**LOC100625897 Lactase/phlorizin hydrolase, Sus scrofa**

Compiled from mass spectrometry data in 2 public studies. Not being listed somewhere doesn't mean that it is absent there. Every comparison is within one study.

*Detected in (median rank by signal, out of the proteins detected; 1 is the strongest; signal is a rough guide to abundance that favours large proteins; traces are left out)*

• jejunum | #94 of 1300 (1 study)

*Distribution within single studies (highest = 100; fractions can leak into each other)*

• jejunum 100, distal colon 40, proximal colon 40

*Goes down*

• PEDV infection vs uninfected control [jejunum of 7-day-old piglets]: 52× (n=7)

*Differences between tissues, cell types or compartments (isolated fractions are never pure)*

• jejunum vs proximal colon [gastrointestinal mucus of adult pig]: 2.5× higher (n=3)